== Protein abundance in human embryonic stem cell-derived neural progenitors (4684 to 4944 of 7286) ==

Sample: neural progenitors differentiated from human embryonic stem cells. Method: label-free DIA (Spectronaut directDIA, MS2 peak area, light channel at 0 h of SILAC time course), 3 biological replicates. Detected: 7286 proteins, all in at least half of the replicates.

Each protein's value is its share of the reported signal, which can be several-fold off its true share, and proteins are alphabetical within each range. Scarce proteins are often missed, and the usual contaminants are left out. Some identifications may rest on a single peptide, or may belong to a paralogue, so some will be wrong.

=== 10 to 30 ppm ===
ABAT (4-aminobutyrate aminotransferase, mitochondrial)
ABHD11 (sn-1-specific diacylglycerol lipase ABHD11)
ACADS (Short-chain specific acyl-CoA dehydrogenase, mitochondrial)
ACBD5 (Acyl-CoA-binding domain-containing protein 5)
ADAT3 (Probable inactive tRNA-specific adenosine deaminase-like protein 3)
ALG2 (Alpha-1,3/1,6-mannosyltransferase ALG2)
ALG6 (Dolichyl pyrophosphate Man9GlcNAc2 alpha-1,3-glucosyltransferase)
ALKBH4 (Alpha-ketoglutarate-dependent dioxygenase alkB homolog 4)
APOBEC3C (DNA dC->dU-editing enzyme APOBEC-3C)
ARHGAP12 (Rho GTPase-activating protein 12)
ARHGEF26 (Rho guanine nucleotide exchange factor 26)
ARID4B (AT-rich interactive domain-containing protein 4B)
ARIH2 (E3 ubiquitin-protein ligase ARIH2)
ARLN (Sarcoplasmic/endoplasmic reticulum calcium ATPase regulator ARLN)
ASB3 (Ankyrin repeat and SOCS box protein 3)
ATG16L1 (Autophagy-related protein 16-1)
ATG4B (Cysteine protease ATG4B)
ATG5 (Autophagy protein 5)
ATP11C (Phospholipid-transporting ATPase IG)
ATP1A3 (Sodium/potassium-transporting ATPase subunit alpha-3)
ATP9A (Probable phospholipid-transporting ATPase IIA)
ATRN (Attractin)
B4GAT1 (Beta-1,4-glucuronyltransferase 1)
BCAS3 (BCAS3 microtubule associated cell migration factor)
BCL10 (B-cell lymphoma/leukemia 10)
BCR (Breakpoint cluster region protein)
BLOC1S5 (Biogenesis of lysosome-related organelles complex 1 subunit 5)
BMI1 (Polycomb complex protein BMI-1)
BRAP (BRCA1-associated protein)
BSDC1 (BSD domain-containing protein 1)
BUB1 (Mitotic checkpoint serine/threonine-protein kinase BUB1)
C3orf38 (Uncharacterized protein C3orf38)
C5orf22 (UPF0489 protein C5orf22)
CAMK2G (Calcium/calmodulin-dependent protein kinase type II subunit gamma)
CCDC137 (Coiled-coil domain-containing protein 137)
CCDC51 (Mitochondrial potassium channel)
CCDC59 (Thyroid transcription factor 1-associated protein 26)
CCDC71L (Coiled-coil domain-containing protein 71L)
CD320 (CD320 antigen)
CDC42EP1 (Cdc42 effector protein 1)
CDC45 (Cell division control protein 45 homolog)
CDK12 (Cyclin-dependent kinase 12)
CERCAM (Inactive glycosyltransferase 25 family member 3)
CERS6 (Ceramide synthase 6)
CHML (Rab proteins geranylgeranyltransferase component A 2)
COA4 (Cytochrome c oxidase assembly factor 4 homolog, mitochondrial)
COG6 (Conserved oligomeric Golgi complex subunit 6)
COL6A1 (Collagen alpha-1(VI) chain)
COMMD7 (COMM domain-containing protein 7)
COMMD8 (COMM domain-containing protein 8)
COQ8A (Atypical kinase COQ8A, mitochondrial)
CRACD (Capping protein-inhibiting regulator of actin dynamics)
CREB1 (Cyclic AMP-responsive element-binding protein 1)
CRTC1 (CREB-regulated transcription coactivator 1)
CXorf38 (Uncharacterized protein CXorf38)
CXXC1 (CXXC-type zinc finger protein 1)
DDHD2 (Triacylglycerol hydrolase DDHD2)
DERL2 (Derlin-2)
DHRS7B (Dehydrogenase/reductase SDR family member 7B)
DNASE2 (Deoxyribonuclease-2-alpha)
DOCK9 (Dedicator of cytokinesis protein 9)
DPH6 (Diphthine--ammonia ligase)
DYM (Dymeclin)
EFHD1 (EF-hand domain-containing protein D1)
EFNB1 (Ephrin-B1)
EGLN1 (Egl nine homolog 1)
EML2 (Echinoderm microtubule-associated protein-like 2)
EMSY (BRCA2-interacting transcriptional repressor EMSY)
EP400 (E1A-binding protein p400)
EPB41L1 (Band 4.1-like protein 1)
ERG28 (Ergosterol biosynthetic protein 28 homolog)
ERLEC1 (Endoplasmic reticulum lectin 1)
FAM20B (Glycosaminoglycan xylosylkinase)
FBXW11 (F-box/WD repeat-containing protein 11)
FEZ2 (Fasciculation and elongation protein zeta-2)
FMNL2 (Formin-like protein 2)
FPGS (Folylpolyglutamate synthase, mitochondrial)
FSAF1 (40S small subunit processome assembly factor 1)
FXN (Frataxin, mitochondrial)
FYN (Tyrosine-protein kinase Fyn)
GAB2 (GRB2-associated-binding protein 2)
GET1 (Guided entry of tail-anchored proteins factor 1)
GIGYF1 (GRB10-interacting GYF protein 1)
GMDS (GDP-mannose 4,6 dehydratase)
GTPBP8 (GTP-binding protein 8)
GUK1 (Guanylate kinase)
GUSB (Beta-glucuronidase)
H6PD (GDH/6PGL endoplasmic bifunctional protein)
HDAC7 (Histone deacetylase 7)
HINT3 (Adenosine 5'-monophosphoramidase HINT3)
HIRA (Protein HIRA)
ID4 (DNA-binding protein inhibitor ID-4)
IFIT5 (Interferon-induced protein with tetratricopeptide repeats 5)
IGDCC3 (Immunoglobulin superfamily DCC subclass member 3)
INO80 (Chromatin-remodeling ATPase INO80)
ISCA1 (Iron-sulfur cluster assembly 1 homolog, mitochondrial)
KALRN (Kalirin)
KANSL3 (KAT8 regulatory NSL complex subunit 3)
KDM4A (Lysine-specific demethylase 4A)
KIAA0319L (Dyslexia-associated protein KIAA0319-like protein)
LAMB1 (Laminin subunit beta-1)
LGALS3 (Galectin-3)
LMF2 (Lipase maturation factor 2)
MAL2 (Protein MAL2)
MALT1 (Mucosa-associated lymphoid tissue lymphoma translocation protein 1)
MAN1A2 (Mannosyl-oligosaccharide 1,2-alpha-mannosidase IB)
MED27 (Mediator of RNA polymerase II transcription subunit 27)
MEX3D (RNA-binding protein MEX3D)
MFGE8 (Lactadherin)
MFN1 (Mitofusin-1)
Mgu (Uroporphyrinogen-III synthase)
MIA2 (Melanoma inhibitory activity protein 2)
MIB1 (E3 ubiquitin-protein ligase MIB1)
MIER1 (Mesoderm induction early response protein 1)
MIS12 (Protein MIS12 homolog)
MKLN1 (Muskelin)
MLLT1 (Protein ENL)
MRPL32 (Large ribosomal subunit protein bL32m)
MRPL33 (Large ribosomal subunit protein bL33m)
MRPL42 (Large ribosomal subunit protein mL42)
MRPS12 (Small ribosomal subunit protein uS12m)
MRTFB (Myocardin-related transcription factor B)
MT-CYB (Cytochrome b)
MTMR3 (Phosphatidylinositol-3,5-bisphosphate 3-phosphatase MTMR3)
MTMR9 (Myotubularin-related protein 9)
MUSTN1 (Musculoskeletal embryonic nuclear protein 1)
MYO10 (Unconventional myosin-X)
NAPB (Beta-soluble NSF attachment protein)
NBDY (Negative regulator of P-body association)
NCAPH2 (Condensin-2 complex subunit H2)
NEDD1 (Protein NEDD1)
NFS1 (Cysteine desulfurase)
NKIRAS2 (NF-kappa-B inhibitor-interacting Ras-like protein 2)
NOL8 (Nucleolar protein 8)
NOMO1 (BOS complex subunit NOMO1)
NPTN (Neuroplastin)
NSMCE1 (Non-structural maintenance of chromosomes element 1 homolog)
NSMCE2 (E3 SUMO-protein ligase NSE2)
NT5C3B (7-methylguanosine phosphate-specific 5'-nucleotidase)
NT5DC3 (5'-nucleotidase domain-containing protein 3)
NUDT15 (Nucleotide triphosphate diphosphatase NUDT15)
OCLN (Occludin)
ODR4 (Protein odr-4 homolog)
OIP5 (Protein Mis18-beta)
OPA3 (Optic atrophy 3 protein)
PAGR1 (PAXIP1-associated glutamate-rich protein 1)
PANK2 (Pantothenate kinase 2, mitochondrial)
PASK (PAS domain-containing serine/threonine-protein kinase)
PDCD7 (Programmed cell death protein 7)
PDZD11 (PDZ domain-containing protein 11)
PEX11B (Peroxisomal membrane protein 11B)
PEX5 (Peroxisomal targeting signal 1 receptor)
PHRF1 (PHD and RING finger domain-containing protein 1)
PLEKHA1 (Pleckstrin homology domain-containing family A member 1)
PLEKHA7 (Pleckstrin homology domain-containing family A member 7)
PNMA1 (Paraneoplastic antigen Ma1)
POLR3D (DNA-directed RNA polymerase III subunit RPC4)
POLR3F (DNA-directed RNA polymerase III subunit RPC6)
POM121C (Nuclear envelope pore membrane protein POM 121C)
PON2 (Serum paraoxonase/arylesterase 2)
POP4 (Ribonuclease P protein subunit p29)
PRC1 (Protein regulator of cytokinesis 1)
PRKD3 (Serine/threonine-protein kinase D3)
PROM1 (Prominin-1)
PRORP (Mitochondrial ribonuclease P catalytic subunit)
PRR3 (Proline-rich protein 3)
PRXL2B (Prostamide/prostaglandin F synthase)
PTAR1 (Protein prenyltransferase alpha subunit repeat-containing protein 1)
PTDSS2 (Phosphatidylserine synthase 2)
QSOX2 (Sulfhydryl oxidase 2)
RAB32 (Ras-related protein Rab-32)
RABEP2 (Rab GTPase-binding effector protein 2)
RAD1 (Cell cycle checkpoint protein RAD1)
RAD51AP1 (RAD51-associated protein 1)
RBM23 (Probable RNA-binding protein 23)
REEP4 (Receptor expression-enhancing protein 4)
REL (Proto-oncogene c-Rel)
RELCH (RAB11-binding protein RELCH)
REXO4 (RNA exonuclease 4)
RFXAP (Regulatory factor X-associated protein)
RMI1 (RecQ-mediated genome instability protein 1)
RNF170 (E3 ubiquitin-protein ligase RNF170)
RNF5 (E3 ubiquitin-protein ligase RNF5)
RP9 (Retinitis pigmentosa 9 protein)
RPTOR (Regulatory-associated protein of mTOR)
RTN4IP1 (NAD(P)H oxidoreductase RTN4IP1, mitochondrial)
RXRB (Retinoic acid receptor RXR-beta)
SENP1 (Sentrin-specific protease 1)
SENP7 (Sentrin-specific protease 7)
SH3BP1 (SH3 domain-binding protein 1)
SIRT3 (NAD-dependent protein deacetylase sirtuin-3, mitochondrial)
SIRT6 (NAD-dependent protein deacylase sirtuin-6)
SKA1 (SKA complex subunit 1)
SKA3 (Spindle and kinetochore-associated protein 3)
SLC35F6 (Solute carrier family 35 member F6)
SLC39A6 (Zinc transporter ZIP6)
SLC39A7 (Zinc transporter SLC39A7)
SLU7 (Pre-mRNA-splicing factor SLU7)
SMAD3 (Mothers against decapentaplegic homolog 3)
SMG1 (Serine/threonine-protein kinase SMG1)
SNCA (Alpha-synuclein)
SNX15 (Sorting nexin-15)
SNX33 (Sorting nexin-33)
SNX7 (Sorting nexin-7)
SORCS3 (VPS10 domain-containing receptor SorCS3)
SOS1 (Son of sevenless homolog 1)
SPATS2L (SPATS2-like protein)
SSBP4 (Single-stranded DNA-binding protein 4)
SSNA1 (Microtubule nucleation factor SSNA1)
STARD3NL (STARD3 N-terminal-like protein)
STARD7 (StAR-related lipid transfer protein 7, mitochondrial)
STXBP4 (Syntaxin-binding protein 4)
STXBP6 (Syntaxin-binding protein 6)
SUN1 (SUN domain-containing protein 1)
SUPV3L1 (ATP-dependent RNA helicase SUPV3L1, mitochondrial)
TAF4 (Transcription initiation factor TFIID subunit 4)
TASOR (Protein TASOR)
TBC1D22A (TBC1 domain family member 22A)
TCEAL3 (Transcription elongation factor A protein-like 3)
TCF7L2 (Transcription factor 7-like 2)
TDRD3 (Tudor domain-containing protein 3)
TEX264 (Testis-expressed protein 264)
TM7SF2 (Delta(14)-sterol reductase TM7SF2)
TMBIM6 (Bax inhibitor 1)
TMEM120A (Transmembrane protein 120A)
TMEM35A (Novel acetylcholine receptor chaperone)
TMEM41A (Transmembrane protein 41A)
TMEM70 (Transmembrane protein 70, mitochondrial)
TOP3A (DNA topoisomerase 3-alpha)
TOP3B (DNA topoisomerase 3-beta-1)
TPD52 (Tumor protein D52)
TRPT1 (tRNA 2'-phosphotransferase 1)
TSEN54 (tRNA-splicing endonuclease subunit Sen54)
TSPAN18 (Tetraspanin-18)
TUBB4A (Tubulin beta-4A chain)
TUSC3 (Dolichyl-diphosphooligosaccharide--protein glycosyltransferase subunit TUSC3)
UBAP1 (Ubiquitin-associated protein 1)
USF2 (Upstream stimulatory factor 2)
USP19 (Ubiquitin carboxyl-terminal hydrolase 19)
VEZT (Vezatin)
WDR37 (WD repeat-containing protein 37)
WDR4 (tRNA (guanine-N(7)-)-methyltransferase non-catalytic subunit WDR4)
WDR76 (WD repeat-containing protein 76)
WDR91 (WD repeat-containing protein 91)
WNT5B (Protein Wnt-5b)
XPO6 (Exportin-6)
YEATS2 (YEATS domain-containing protein 2)
YIPF5 (Protein YIPF5)
YIPF6 (Protein YIPF6)
YY2 (Transcription factor YY2)
ZCCHC9 (Zinc finger CCHC domain-containing protein 9)
ZFAND5 (AN1-type zinc finger protein 5)
ZFYVE19 (Abscission/NoCut checkpoint regulator)
ZGPAT (Zinc finger CCCH-type with G patch domain-containing protein)
ZNF281 (Zinc finger protein 281)
ZNF316 (Zinc finger protein 316)
ZNF362 (Zinc finger protein 362)
ZNF608 (Zinc finger protein 608)
ZNF709 (Zinc finger protein 709)
ZNF93 (Zinc finger protein 93)
ZSCAN12 (Zinc finger and SCAN domain-containing protein 12)